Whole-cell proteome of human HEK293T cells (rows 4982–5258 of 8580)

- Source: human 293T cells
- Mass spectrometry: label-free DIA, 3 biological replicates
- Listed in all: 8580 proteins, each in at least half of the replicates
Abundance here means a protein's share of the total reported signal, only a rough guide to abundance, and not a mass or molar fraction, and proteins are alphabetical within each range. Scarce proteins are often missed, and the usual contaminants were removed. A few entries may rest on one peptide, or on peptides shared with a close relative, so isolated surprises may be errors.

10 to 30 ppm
Lysosomal acid phosphatase (ACP2); Beta-adducin (ADD2); AKT-interacting protein (AKTIP); Alpha-aminoadipic semialdehyde dehydrogenase (ALDH7A1); UDP-N-acetylglucosamine transferase subunit ALG13 (ALG13); DNA oxidative demethylase ALKBH2 (ALKBH2); Anoctamin-8 (ANO8); Annexin A4 (ANXA4).
AP-1 complex subunit sigma-2 (AP1S2); Arf-GAP with Rho-GAP domain, ANK repeat and PH domain-containing protein 1 (ARAP1); AT-rich interactive domain-containing protein 3A (ARID3A); ADP-ribosylation factor-like protein 15 (ARL15); ADP-ribosylation factor-like protein 6-interacting protein 6 (ARL6IP6); Argininosuccinate lyase (ASL); Ataxin-3 (ATXN3); Small ribosomal subunit protein mS38 (AURKAIP1).
Beta-1,3-glucosyltransferase (B3GLCT); Beta-1,4-galactosyltransferase 6 (B4GALT6); Bcl2-associated agonist of cell death (BAD); BAR/IMD domain-containing adapter protein 2-like 1 (BAIAP2L1); Bridging integrator 2 (BIN2); Biogenesis of lysosome-related organelles complex 1 subunit 4 (BLOC1S4); Biogenesis of lysosome-related organelles complex 1 subunit 6 (BLOC1S6); Bridge-like lipid transfer protein family member 3A (BLTP3A).
Breast cancer metastasis-suppressor 1-like protein (BRMS1L); Uncharacterized protein C1orf198 (C1orf198); Uncharacterized protein C1orf50 (C1orf50); Caspase activity and apoptosis inhibitor 1 (CAAP1); Cullin-associated NEDD8-dissociated protein 2 (CAND2); Carnosine N-methyltransferase (CARNMT1); Protein CASC3 (CASC3); Coiled-coil and C2 domain-containing protein 1B (CC2D1B).
Coiled-coil domain-containing protein 138 (CCDC138); Coiled-coil domain-containing protein 9 (CCDC9); Leukocyte surface antigen CD47 (CD47); CDKN2AIP N-terminal-like protein (CDKN2AIPNL); Centrosomal protein of 44 kDa (CEP44); Cyclic GMP-AMP synthase (CGAS); Choline dehydrogenase, mitochondrial (CHDH); Dual specificity protein kinase CLK2 (CLK2).
Cx9C motif-containing protein 4 (CMC4); CCR4-NOT transcription complex subunit 6-like (CNOT6L); Collagen alpha-1(XX) chain (COL20A1); Collagen alpha-1(VI) chain (COL6A1); Casein kinase I isoform gamma-1 (CSNK1G1); Cytochrome P450 20A1 (CYP20A1); DEP domain-containing protein 7 (DEPDC7); Probable ATP-dependent RNA helicase DHX34 (DHX34).
Protein diaphanous homolog 2 (DIAPH2); Dystrophin (DMD); DNA replication ATP-dependent helicase/nuclease DNA2 (DNA2); Deoxyribonuclease-1 (DNASE1); Dolichyldiphosphatase 1 (DOLPP1); D-aminoacyl-tRNA deacylase 2 (DTD2); Dynein light chain 2, cytoplasmic (DYNLL2); Endothelin-converting enzyme 1 (ECE1).
ER degradation-enhancing alpha-mannosidase-like protein 3 (EDEM3); Protein EFR3 homolog A (EFR3A); EH domain-binding protein 1 (EHBP1); Engulfment and cell motility protein 2 (ELMO2); Elongator complex protein 4 (ELP4); Gamma-enolase (ENO2); E1A-binding protein p400 (EP400); 3'-5' exoribonuclease 1 (ERI1).
Endoplasmic reticulum lectin 1 (ERLEC1); Endogenous retrovirus group K3 member 1 (ERVK3-1); Exophilin-5 (EXPH5); Acyl-CoA 6-desaturase (FADS2); Constitutive coactivator of peroxisome proliferator-activated receptor gamma (FAM120B); Protein FAM133B (FAM133B); Protein FAM199X (FAM199X); Protein FAM50B (FAM50B).
Protein FAM83D (FAM83D); Fidgetin-like protein 1 (FIGNL1); Filamin-C (FLNC); FLYWCH-type zinc finger-containing protein 1 (FLYWCH1); Focadhesin (FOCAD); GRIP and coiled-coil domain-containing protein 1 (GCC1); Ganglioside-induced differentiation-associated protein 1 (GDAP1); Gem-associated protein 8 (GEMIN8).
ARF GTPase-activating protein GIT2 (GIT2); Glutaredoxin-1 (GLRX); Golgi phosphoprotein 3 (GOLPH3); Vasculin (GPBP1); Glycerol-3-phosphate dehydrogenase, mitochondrial (GPD2); Protein GPR107 (GPR107); G protein pathway suppressor 2 (GPS2); GRAM domain-containing protein 2B (GRAMD2B).
Growth factor receptor-bound protein 10 (GRB10); GSK3B-interacting protein (GSKIP); General transcription factor IIH subunit 3 (GTF2H3); HEAT repeat-containing protein 5B (HEATR5B); Protein HIRA (HIRA); Hyaluronan mediated motility receptor (HMMR); Homer protein homolog 2 (HOMER2); Homeobox protein Hox-A10 (HOXA10).
Homeobox protein Hox-A13 (HOXA13); Estradiol 17-beta-dehydrogenase 11 (HSD17B11); Hydroxyacyl-thioester dehydratase type 2, mitochondrial (HTD2); Checkpoint protein HUS1 (HUS1); Interferon-induced protein with tetratricopeptide repeats 2 (IFIT2); Intraflagellar transport protein 74 homolog (IFT74); Intraflagellar transport protein 81 homolog (IFT81); Interleukin-17 receptor A (IL17RA).
Inhibitor of growth protein 3 (ING3); SOSS complex subunit C (INIP); Integrator complex subunit 12 (INTS12); Inositol hexakisphosphate kinase 1 (IP6K1); Ras GTPase-activating-like protein IQGAP3 (IQGAP3); Iron-sulfur cluster assembly 1 homolog, mitochondrial (ISCA1); Isochorismatase domain-containing protein 2 (ISOC2); Integrin alpha-4 (ITGA4).
Protein Jade-3 (JADE3); Histone acetyltransferase KAT6A (KAT6A); ATP-sensitive inward rectifier potassium channel 10 (KCNJ10); BTB/POZ domain-containing protein KCTD3 (KCTD3); ER lumen protein-retaining receptor 1 (KDELR1); Lysine-specific demethylase 5B (KDM5B); KH domain-containing, RNA-binding, signal transduction-associated protein 3 (KHDRBS3); Uncharacterized protein KIAA1143 (KIAA1143).
UPF0606 protein KIAA1549 (KIAA1549); Kinesin-like protein KIF1B (KIF1B); Kelch domain-containing protein 4 (KLHDC4); Histone-lysine N-methyltransferase 2D (KMT2D); Ragulator complex protein LAMTOR3 (LAMTOR3); tRNA wybutosine-synthesizing protein 4 (LCMT2); LIM and cysteine-rich domains protein 1 (LMCD1); Lysophospholipid acyltransferase LPCAT4 (LPCAT4).
Leucine-rich repeat-containing protein 1 (LRRC1); Volume-regulated anion channel subunit LRRC8C (LRRC8C); Leucine-rich repeat flightless-interacting protein 2 (LRRFIP2); Lymphocyte antigen 75 (LY75/CD302); Tyrosine-protein kinase Lyn (LYN); Microtubule-associated protein 2 (MAP2); Mitogen-activated protein kinase kinase kinase 7 (MAP3K7); Mitogen-activated protein kinase 9 (MAPK9).
Muscleblind-like protein 2 (MBNL2); DNA helicase MCM8 (MCM8); Magnesium-dependent phosphatase 1 (MDP1); NADP-dependent malic enzyme (ME1); Mediator of RNA polymerase II transcription subunit 22 (MED22); E3 ubiquitin-protein ligase MIB1 (MIB1); Mitotic deacetylase-associated SANT domain protein (MIDEAS); Alternative protein MKKS (MKKS).
Mixed lineage kinase domain-like protein (MLKL); Protein AF-9 (MLLT3); ER membrane protein complex subunit 5 (MMGT1); Protein MON2 homolog (MON2); Motile sperm domain-containing protein 2 (MOSPD2); Small ribosomal subunit protein bS18m (MRPS18C); NADH-ubiquinone oxidoreductase chain 1 (MT-ND1); Mitochondrial amidoxime-reducing component 1 (MTARC1).
Adenine DNA glycosylase (MUTYH); Mevalonate kinase (MVK); Mitotic-spindle organizing protein 2A (MZT2A); N-alpha-acetyltransferase 38, NatC auxiliary subunit (NAA38); Alpha/beta-tubulin-N-acetyltransferase 9 (NAT9); Cytoplasmic protein NCK2 (NCK2); Necdin (NDN); NADH dehydrogenase [ubiquinone] 1 alpha subcomplex subunit 3 (NDUFA3).
NADH dehydrogenase [ubiquinone] 1 subunit C1, mitochondrial (NDUFC1); Neugrin (NGRN); Glucocorticoid receptor (NR3C1); Nuclear receptor-binding factor 2 (NRBF2); Nuclear speckle splicing regulatory protein 1 (NSRP1); 5'-nucleotidase domain-containing protein 3 (NT5DC3); Diphosphoinositol polyphosphate phosphohydrolase NUDT4B (NUDT4B/NUDT4); Dehydrodolichyl diphosphate synthase complex subunit NUS1 (NUS1).
Nucleolar and spindle-associated protein 1 (NUSAP1); 2'-5'-oligoadenylate synthase 2 (OAS2); Metalloendopeptidase OMA1, mitochondrial (OMA1); Oxysterol-binding protein-related protein 3 (OSBPL3); Oxidation resistance protein 1 (OXR1); Pantothenate kinase 1 (PANK1); Poly(A) polymerase gamma (PAPOLG); Alpha-parvin (PARVA).
[Pyruvate dehydrogenase (acetyl-transferring)] kinase isozyme 2, mitochondrial (PDK2); Peroxisomal membrane protein 11B (PEX11B); Peroxisomal biogenesis factor 3 (PEX3); 6-phosphofructo-2-kinase/fructose-2,6-bisphosphatase 2 (PFKFB2); Geranylgeranyl transferase type-1 subunit beta (PGGT1B); CDP-diacylglycerol--glycerol-3-phosphate 3-phosphatidyltransferase, mitochondrial (PGS1); Paired mesoderm homeobox protein 2A (PHOX2A); PIN2/TERF1-interacting telomerase inhibitor 1 (PINX1).
Phosphatidylinositol 4-phosphate 5-kinase type-1 alpha (PIP5K1A); Membrane-associated tyrosine- and threonine-specific cdc2-inhibitory kinase (PKMYT1); Serine/threonine-protein kinase N3 (PKN3); Plasminogen receptor (KT) (PLGRKT); Bifunctional polynucleotide phosphatase/kinase (PNKP); DNA-directed RNA polymerase I subunit RPA43 (POLR1F); Serine/threonine-protein phosphatase 6 regulatory subunit 2 (PPP6R2); Phosphatidylinositol 3,4,5-trisphosphate-dependent Rac exchanger 2 protein (PREX2).
5'-AMP-activated protein kinase catalytic subunit alpha-2 (PRKAA2); Paired mesoderm homeobox protein 1 (PRRX1); Receptor-type tyrosine-protein phosphatase S (PTPRS); Pseudouridylate synthase PUS7L (PUS7L); Glutaminyl-peptide cyclotransferase-like protein (QPCTL); Rab11 family-interacting protein 5 (RAB11FIP5); Ras-related protein Rab-23 (RAB23); Ras-related protein Rab-32 (RAB32).
Ras-related protein Rab-39B (RAB39B); Ras-related protein Rab-43 (RAB43); Cell cycle checkpoint protein RAD1 (RAD1); DNA repair and recombination protein RAD54B (RAD54B); Ras-related protein Rap-1A (RAP1A); RNA-binding motif, single-stranded-interacting protein 2 (RBMS2); MHC class II regulatory factor RFX1 (RFX1); RANBP2-like and GRIP domain-containing protein 5/6 (RGPD5).
Remodeling and spacing factor 1 (RSF1); Serine/Arginine-related protein 53 (RSRC1); Retrotransposon Gag-like protein 8C (RTL8C/RTL8A); NAD(P)H oxidoreductase RTN4IP1, mitochondrial (RTN4IP1); RING1 and YY1-binding protein (RYBP); Histone deacetylase complex subunit SAP30 (SAP30); Sec1 family domain-containing protein 2 (SCFD2); SEC14-like protein 2 (SEC14L2).
Semaphorin-4C (SEMA4C); SEC14 domain and spectrin repeat-containing protein 1 (SESTD1); SH2 domain-containing protein 7 (SH2D7); SHC-transforming protein 1 (SHC1); NAD-dependent protein deacylase sirtuin-6 (SIRT6); Homeobox protein SIX4 (SIX4); Solute carrier family 12 member 6 (SLC12A6); Choline transporter-like protein 1 (SLC44A1).
Sodium- and chloride-dependent creatine transporter 1 (SLC6A8); Sarcolemmal membrane-associated protein (SLMAP); Snurportin-1 (SNUPN); Sorting nexin-11 (SNX11); Sorting nexin-30 (SNX30); Protein SSXT (SS18); Serine/threonine-protein kinase 38 (STK38); Serine/threonine-protein kinase 38-like (STK38L).
Striatin-interacting protein 1 (STRIP1); Syntaxin-2 (STX2); Surfeit locus protein 1 (SURF1); Synaptic vesicle glycoprotein 2A (SV2A); Transforming acidic coiled-coil-containing protein 2 (TACC2); Transcription initiation factor TFIID subunit 7 (TAF7); Terminal nucleotidyltransferase 4B (TENT4B); Protein THEM6 (THEM6).
Probable tRNA(His) guanylyltransferase (THG1L); Tight junction protein 1 (Zona occludens 1), isoform CRA_a (TJP1); Protein TMED8 (TMED8); Transmembrane protein 201 (TMEM201); Transmembrane protein 65 (TMEM65); Protein O-mannosyl-transferase TMTC3 (TMTC3); Trinucleotide repeat-containing gene 6B protein (TNRC6B); TOM1-like protein 2 (TOM1L2).
DNA topoisomerase 3-beta-1 (TOP3B); Torsin-1A (TOR1A); Torsin-1B (TOR1B); Tripeptidyl-peptidase 1 (TPP1); tRNA methyltransferase 10 homolog A (TRMT10A); Mitochondrial tRNA-specific 2-thiouridylase 1 (TRMU); TSC22 domain family protein 4 (TSC22D4); tRNA-splicing endonuclease subunit Sen2 (TSEN2).
E3 ubiquitin-protein ligase TTC3 (TTC3); Peroxisomal leader peptide-processing protease (TYSND1); NEDD8-conjugating enzyme UBE2F (UBE2F); Ubinuclein-1 (UBN1); 2-hydroxyacylsphingosine 1-beta-galactosyltransferase (UGT8); Serine/threonine-protein kinase VRK2 (VRK2); Serine/threonine-protein kinase VRK3 (VRK3); WW domain-binding protein 4 (WBP4).
WD repeat domain phosphoinositide-interacting protein 3 (WDR45B); WD repeat-containing protein 62 (WDR62); Wolframin (WFS1); Exportin-6 (XPO6); Endoribonuclease YbeY (YBEY); Zinc finger BED domain-containing protein 4 (ZBED4); Zinc finger and BTB domain-containing protein 21 (ZBTB21); Zinc finger CCHC domain-containing protein 10 (ZCCHC10).
AN1-type zinc finger protein 1 (ZFAND1); AN1-type zinc finger protein 5 (ZFAND5); Zinc finger X-chromosomal protein (ZFX); Zinc finger FYVE domain-containing protein 21 (ZFYVE21); Zinc finger SWIM domain-containing protein 6 (ZSWIM6).